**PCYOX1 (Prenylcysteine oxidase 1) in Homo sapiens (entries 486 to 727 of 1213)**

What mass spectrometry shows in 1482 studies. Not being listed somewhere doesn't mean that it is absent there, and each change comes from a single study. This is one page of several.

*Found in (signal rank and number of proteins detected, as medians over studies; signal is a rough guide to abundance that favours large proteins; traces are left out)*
  KCNR cells — no. 1800 of 8700 (1 study)
  ABC-1 cells — no. 1100 of 3300 (1 study)
  colon organoids — no. 1100 of 3300 (3 studies, 870 to 1300)
  bile — no. 880 of 2000 (2 studies, 880 to 890)
  T24 cells — no. 1600 of 6400 (2 studies, 1000 to 2100)
  MAST109 cells — no. 1800 of 8700 (1 study)
  MCF10A cells — no. 1600 of 6300 (7 studies, 800 to 2100)
  intracellular in epithelial cells (Pseudomonas aeruginosa with Homo sapiens) — no. 1300 of 4200 (1 study)
  NB1 cells — no. 1800 of 8300 (2 studies, 1400 to 2200)
  air-liquid interface bronchial epithelial cultures (Homo sapiens with Rhinovirus C) — no. 860 of 1900 (1 study)
  conventional CD4+ T cells — no. 1100 of 3000 (1 study)
  podocytes — no. 1000 of 2700 (2 studies, 660 to 1400)
  BLM cells — no. 1700 of 7700 (1 study)
  HPAF-II cells — no. 1200 of 3400 (2 studies, 1100 to 1200)
  NCI-H1650 cells — no. 1100 of 3300 (1 study)
  A431 cells — no. 1600 of 6200 (4 studies, 1400 to 1700)
  CD4+ T cells — no. 1700 of 7700 (3 studies, 1200 to 3700)
  pleura — no. 1500 of 5500 (1 study)
  sweat — no. 610 of 940 (1 study)
  MDA-MB-231 cells — no. 1300 of 4600 (36 studies, middle half 1000 to 1800)
  SUM159PT cells — no. 1500 of 5600 (5 studies, 1000 to 2400)
  LS174T cells — no. 1400 of 4700 (2 studies, 960 to 1800)
  DU145 cells — no. 1600 of 6200 (2 studies, 1300 to 1900)
  RD cells (Homo sapiens with Enterovirus A71) — no. 1000 of 2600 (1 study)
  pluripotent stem cell-derived neurons — no. 1300 of 4100 (1 study)
  brain — no. 1300 of 4500 (4 studies, 890 to 1800)
  tumor pericytes — no. 1500 of 5600 (1 study)
  blood neutrophils — no. 1300 of 3800 (9 studies, middle half 1000 to 1300)
  SiHa cells (Homo sapiens with Human papillomavirus type 16) — no. 1300 of 3900 (1 study)
  MO3.13 cells — no. 1000 of 2400 (2 studies, 720 to 1300)
  chronic lymphocytic leukemia cells — no. 1300 of 3800 (3 studies, 1200 to 1700)
  A673 cells — no. 1600 of 5900 (2 studies, 1300 to 1800)
  premotor cortex — no. 1200 of 3700 (1 study)
  CA1 region of hippocampus — no. 1500 of 5300 (1 study)
  SNU-423 cells — no. 1700 of 6600 (1 study)
  HEK293 cells — no. 1600 of 5900 (49 studies, middle half 1100 to 2000)
  sputum — no. 960 of 2200 (2 studies, 920 to 1000)
  head and neck squamous cell carcinoma tumor — no. 2000 of 9200 (1 study)
  HBEC3-KT cells — no. 1400 of 4600 (1 study)
  AsPC-1 cells — no. 1300 of 4000 (3 studies, 1000 to 1500)
  HFFF-TERT fibroblasts — no. 1700 of 6900 (2 studies, 1600 to 1800)
  UPMM3 cells — no. 1200 of 3200 (1 study)
  LM2 cells — no. 1800 of 7400 (1 study)
  cortical neurons — no. 960 of 2200 (1 study)
  WM239A cells — no. 1800 of 7200 (1 study)
  UMRC-2 cells — no. 1000 of 2400 (1 study)
  WaGa cells (Homo sapiens with Merkel cell polyomavirus) — no. 1300 of 4200 (1 study)
  CD3+ T cells — no. 1200 of 3100 (1 study)
  HPAC cells — no. 1400 of 4300 (2 studies, 1200 to 1500)
  BJ-5ta cells — no. 1700 of 6400 (1 study)
  telencephalic organoids — no. 1600 of 5900 (1 study)
  HMEC-1 cells — no. 1200 of 3300 (1 study)
  HCCLM3 cells — no. 1600 of 5800 (1 study)
  Flp-In 293 cells — no. 1800 of 7700 (1 study)
  dermal microvascular endothelial cells — no. 1700 of 6700 (2 studies, 1400 to 2000)
  iPS cells — no. 1300 of 3800 (4 studies, 1200 to 2200)
  Flp-In T-REx 293 cells — no. 1900 of 8300 (1 study)
  macrophages — no. 1300 of 3600 (2 studies, 970 to 1600)
  SNU-C5 cells (Homo sapiens with Escherichia coli) — no. 2000 of 9100 (1 study)
  T47D cells — no. 1300 of 3800 (7 studies, 670 to 1900)
  HGEK-16 gingival keratinocytes (Homo sapiens with Aggregatibacter aphrophilus) — no. 1200 of 3300 (1 study)
  regulatory T cells — no. 1200 of 3100 (1 study)
  SW620 cells — no. 1700 of 6700 (4 studies, 1200 to 2500)
  HFFF-TERT fibroblasts (Homo sapiens with Vaccinia virus) — no. 1800 of 6900 (2 studies, 1700 to 1800)
  neutrophils — no. 1200 of 3100 (4 studies, 620 to 1500)
  hippocampal graft (Homo sapiens with Mus musculus) — no. 1800 of 7600 (1 study)
  HGEK-16 gingival keratinocytes (Homo sapiens with Aggregatibacter actinomycetemcomitans) — no. 1200 of 3300 (1 study)
  stem cell-derived islets — no. 1500 of 4700 (1 study)
  epidermis of skin equivalent — no. 1300 of 3700 (1 study)
  cerebrospinal fluid — no. 750 of 1200 (3 studies, 610 to 1100)
  HAP1 cells — no. 1800 of 7000 (12 studies, middle half 1400 to 2000)
  pheochromocytoma cells — no. 1300 of 3600 (1 study)
  VL-17A cells — no. 1700 of 6100 (1 study)
  naive pluripotent stem cells — no. 1400 of 4300 (1 study)
  ventricular zone — no. 1100 of 2600 (1 study)
  SK-N-BE(2) cells — no. 1700 of 6600 (2 studies, 1700 to 1800)
  lens — no. 680 of 980 (1 study)
  JeKo-1 cells — no. 1600 of 5500 (1 study)
  HGEK-16 gingival keratinocytes (Homo sapiens with Aggregatibacter aphrophilus with Aggregatibacter actinomycetemcomitans) — no. 1300 of 3300 (1 study)
  adrenal medulla — no. 1100 of 2400 (1 study)
  LPS141 cells — no. 1800 of 6600 (1 study)
  OKF6/TERT1 cells — no. 1400 of 4100 (1 study)
  T-REx-293 cells — no. 1900 of 7100 (2 studies, 1800 to 1900)
  alveolar type 2 epithelial cells — no. 1100 of 2600 (1 study)
  DAOY cells — no. 1700 of 5900 (2 studies, 1200 to 2200)
  mature monocyte-derived dendritic cells — no. 1400 of 3800 (1 study)
  HEK293T cells (Homo sapiens with Severe acute respiratory syndrome coronavirus 2) — no. 1600 of 5200 (1 study)
  brain microvascular endothelial cells — no. 1500 of 4900 (5 studies, 1500 to 2600)
  OV81.2 cells — no. 1900 of 7200 (1 study)
  glioma stem cells — no. 1900 of 7000 (3 studies, 1700 to 1900)
  SCaBER cells — no. 1600 of 5400 (1 study)
  AML cells — no. 1700 of 5800 (4 studies, 1400 to 2100)
  high-grade glioma — no. 1300 of 3500 (2 studies, 1200 to 1400)
  OVSAHO cells — no. 1600 of 5000 (1 study)
  A-498 cells — no. 1600 of 5300 (2 studies, 1100 to 2100)
  pancreatic ductal adenocarcinoma xenograft (Homo sapiens with Mus musculus) — no. 1200 of 2800 (1 study)
  bone marrow mesenchymal progenitor cells — no. 1300 of 3500 (1 study)
  H4 cells — no. 1600 of 5100 (1 study)
  white matter — no. 1400 of 3600 (3 studies, 650 to 1400)
  amygdala — no. 940 of 1700 (1 study)
  ileum — no. 1400 of 3500 (1 study)
  HT-29 cells — no. 2000 of 7500 (5 studies, 1000 to 2600)
  SK-MEL-147 cells — no. 2000 of 8000 (1 study)
  lung microvascular endothelial cells — no. 1500 of 4600 (1 study)
  BT-549 cells — no. 1900 of 7000 (3 studies, 1500 to 2300)
  SNU-C5 cells — no. 2000 of 8000 (1 study)
  Huh7 cells (Homo sapiens with Severe acute respiratory syndrome coronavirus 2) — no. 1800 of 5900 (2 studies, 600 to 2900)
  PSN1 cells — no. 2200 of 8900 (1 study)
  gingiva — no. 870 of 1400 (1 study)
  A549 cells (Homo sapiens with Severe acute respiratory syndrome coronavirus 2) — no. 1500 of 4100 (4 studies, 1200 to 2000)
  MV4-11 cells — no. 1800 of 6300 (6 studies, 1400 to 2700)
  SCC-25 cells — no. 1300 of 3300 (1 study)
  LNCaP AI cells — no. 1900 of 6700 (1 study)
  MKL-1 cells (Homo sapiens with Merkel cell polyomavirus) — no. 1500 of 3900 (1 study)
  colorectal adenoma — no. 1700 of 5200 (2 studies, 1100 to 2300)
  pancreatic tumor stroma — no. 1000 of 1900 (1 study)
  Huh1 cells — no. 1800 of 5900 (2 studies)
  gingival crevicular fluid (Homo sapiens with microbial community) — no. 1200 of 2500 (1 study)
  placental villi — no. 1300 of 3200 (1 study)
  NCI-H838 cells — no. 1300 of 3100 (1 study)
  THP-1 macrophages (Homo sapiens with Vaccinia virus) — no. 2000 of 7200 (1 study)
  MelJuSo cells — no. 1700 of 5000 (2 studies, 1500 to 1900)
  EGI-1 cells — no. 1800 of 5800 (1 study)
  mature monocyte-derived dendritic cells (Homo sapiens with human herpesvirus 2) — no. 1500 of 3800 (1 study)
  SaOS-2 cells — no. 1700 of 5400 (2 studies, 440 to 3000)
  AML blasts — no. 1800 of 5800 (2 studies, 1700 to 1800)
  LP-1 cells — no. 2100 of 8100 (1 study)
  HGEK-16 gingival keratinocytes — no. 1300 of 3100 (1 study)
  NCH82 cells — no. 1200 of 2600 (1 study)
  luminal progenitor cells — no. 1800 of 5800 (1 study)
  brainstem organoids — no. 1300 of 3000 (1 study)
  H1299 cells — no. 2000 of 7300 (3 studies, 1400 to 2900)
  trophoblast stem cells — no. 1700 of 5200 (2 studies)
  CD8+ T cells — no. 1200 of 2600 (3 studies, 1200 to 1500)
  iPSC-derived cardiomyocyte differentiation culture — no. 1600 of 4400 (1 study)
  placental villi (Homo sapiens with Zika virus) — no. 1400 of 3200 (1 study)
  SK-MEL-2 cells — no. 1900 of 6600 (1 study)
  BPH1 cells — no. 950 of 1600 (1 study)
  uterine fluid — no. 1200 of 2400 (1 study)
  THP-1 cells — no. 1800 of 5500 (12 studies, middle half 1500 to 1900)
  RKO cells — no. 1800 of 5900 (5 studies, 1200 to 2700)
  HaCaT cells — no. 1500 of 3900 (7 studies, 400 to 3900)
  motor cortex — no. 1300 of 3000 (1 study)
  bone marrow plasma cells — no. 1700 of 4900 (2 studies, 1400 to 2000)
  LN-229 cells — no. 1300 of 2900 (1 study)
  NB4 cells — no. 1700 of 4900 (2 studies, 1400 to 2000)
  HMC3 cells — no. 2200 of 8100 (2 studies, 2000 to 2400)
  acute myeloid leukemia cells — no. 1600 of 4300 (1 study)
  Panc 10.05 cells — no. 1800 of 5500 (1 study)
  monocytes — no. 1300 of 2800 (1 study)
  pancreatic cancer cell lines — no. 1400 of 3500 (1 study)
  esophageal epithelium — no. 1200 of 2500 (1 study)
  QBI-293 cells — no. 2000 of 7000 (1 study)
  HEK293A cells — no. 1600 of 4400 (1 study)
  Patu-T cells — no. 1300 of 2800 (1 study)
  H460 cells — no. 1700 of 4800 (2 studies, 1200 to 2100)
  Capan-2 cells — no. 1700 of 4900 (1 study)
  HT-1080 cells — no. 2000 of 6600 (4 studies, 1700 to 2400)
  HEK293T cells — no. 1800 of 5600 (39 studies, middle half 1300 to 2300)
  temporal lobe — no. 1500 of 3800 (1 study)
  peripheral blood mononuclear cells — no. 1900 of 6100 (4 studies, 540 to 2800)
  fibroblasts (Homo sapiens with human cytomegalovirus) — no. 2000 of 6600 (1 study)
  pancreatic cancer cells — no. 2000 of 6300 (3 studies, 770 to 2300)
  H292 cells — no. 1000 of 1700 (1 study)
  blood — no. 1500 of 3400 (1 study)
  BE(2)-C cells — no. 2200 of 7400 (1 study)
  ovarian clear cell carcinoma cells — no. 2000 of 6100 (1 study)
  SiHa cells — no. 960 of 1400 (1 study)
  hTERT RPE-1 cells — no. 2100 of 7100 (3 studies, 1800 to 2400)
  embryoid bodies — no. 2200 of 7200 (1 study)
  circulating osteoprogenitor cells — no. 1400 of 2900 (1 study)
  UPMD2 cells — no. 1400 of 3200 (1 study)
  KM12 cells — no. 1900 of 5500 (2 studies, 1600 to 2200)
  A2780 cells — no. 2200 of 7300 (3 studies, 2000 to 2200)
  AMO-1 cells — no. 1900 of 5300 (1 study)
  ascending colon — no. 1200 of 2300 (1 study)
  RMG-1 cells — no. 1300 of 2500 (1 study)
  NT2-D1 cells — no. 1800 of 4800 (1 study)
  IGROV1 cells — no. 1900 of 5200 (1 study)
  tumor — no. 2100 of 6200 (1 study)
  SK-N-BE(2) cells (Homo sapiens with Human alphaherpesvirus 3) — no. 2000 of 5600 (1 study)
  K562 cells — no. 2200 of 6500 (18 studies, middle half 1700 to 2800)
  22Rv1 cells — no. 2000 of 5600 (6 studies, 990 to 4500)
  NCI-H929 cells — no. 2500 of 8500 (1 study)
  urine — no. 1300 of 2300 (4 studies, 1100 to 1700)
  tonsil — no. 1600 of 3600 (2 studies, 850 to 2400)
  A375 cells — no. 2100 of 6100 (11 studies, middle half 1700 to 3000)
  HCT116 cells — no. 2000 of 5400 (31 studies, middle half 1500 to 2200)
  induced regulatory T cells — no. 1600 of 3500 (1 study)
  duodenum — no. 1000 of 1500 (1 study)
  SF188 cells — no. 1400 of 2800 (1 study)
  EBC-1 cells — no. 1900 of 5000 (2 studies, 1800 to 2000)
  hippocampus — no. 1700 of 4200 (3 studies, 1500 to 2400)
  LN-18 cells — no. 1300 of 2300 (1 study)
  dorsolateral prefrontal cortex — no. 1400 of 2800 (1 study)
  KBM-7 cells — no. 2400 of 7500 (1 study)
  MCF7-TR cells — no. 1500 of 3100 (1 study)
  outer annulus fibrosus — no. 1100 of 1500 (1 study)
  RPE1 cells — no. 1800 of 4600 (3 studies, 1100 to 1900)
  colon cancer cells — no. 2100 of 6100 (1 study)
  CD8+ T cell clones — no. 1500 of 2800 (1 study)
  Panc-1 cells — no. 2200 of 6600 (5 studies, 1600 to 3800)
  WPMY-1 cells — no. 1500 of 3100 (1 study)
  ocular surface — no. 1100 of 1600 (1 study)
  pancreatic stellate cells — no. 1800 of 4200 (1 study)
  MKN cells — no. 1300 of 2200 (1 study)
  JHOC-5 cells — no. 2300 of 6900 (2 studies, 1300 to 3300)
  perirhinal cortex — no. 2000 of 4900 (1 study)
  MDA-MB-231-LM2 cells — no. 2100 of 5600 (1 study)
  HL-60 cells — no. 2100 of 5700 (3 studies, 1700 to 3200)
  monocytes (Homo sapiens with Zika virus) — no. 1500 of 2800 (1 study)
  MOLM-13 cells — no. 2500 of 7600 (2 studies, 2400 to 2500)
  CD4+ CAR-T cells — no. 2000 of 5100 (1 study)
  low-grade serous ovarian cancer cells — no. 1600 of 3400 (1 study)
  dermal lymphatic endothelial cells — no. 1900 of 4600 (1 study)
  HCC1937 cells — no. 1800 of 4100 (1 study)
  monocyte-derived mature dendritic cells — no. 1800 of 3900 (1 study)
  MDA-MB-435 cells — no. 1300 of 2000 (1 study)
  A375R cells — no. 2200 of 5600 (1 study)
  Hs 766T cells — no. 1500 of 2700 (1 study)
  ACH-3P cells — no. 1500 of 2600 (1 study)
  intestine — no. 1400 of 2200 (1 study)
  monocyte-derived mature dendritic cells (Homo sapiens with Human alphaherpesvirus 2) — no. 1800 of 3900 (1 study)
  ReN-derived astrocytes — no. 1400 of 2300 (1 study)
  NIH:OVCAR-3 cells — no. 2100 of 4900 (1 study)
  NBL-S cells — no. 1800 of 3900 (1 study)
  SK-BR-3 cells — no. 2200 of 5600 (3 studies, 1100 to 3300)
  hCMEC/D3 cells — no. 2200 of 5500 (2 studies, 1200 to 3200)
  HEL cells — no. 2200 of 5500 (1 study)
  Huh7 xenograft tumor (Homo sapiens with Mus musculus) — no. 2000 of 4400 (1 study)
  frontal lobe — no. 1600 of 3000 (1 study)
  A431/CCKBR cells — no. 1800 of 3500 (1 study)
  cultured breast cell line — no. 2500 of 6900 (1 study)
  H1944 cells — no. 1600 of 2700 (1 study)
  1BR3-hTERT cells — no. 2700 of 7400 (1 study)
  metastatic tumor — no. 1400 of 2100 (1 study)
  Jurkat cells — no. 2600 of 6800 (11 studies, middle half 1700 to 3700)
  CFPAC-1 cells — no. 1500 of 2300 (1 study)
  MM.1S cells — no. 2400 of 5900 (7 studies, 1100 to 3300)
  cholangiocytes — no. 2700 of 7500 (1 study)
  OMM2.5 cells — no. 1800 of 3400 (1 study)
  MOLT-4 cells — no. 2500 of 6100 (1 study)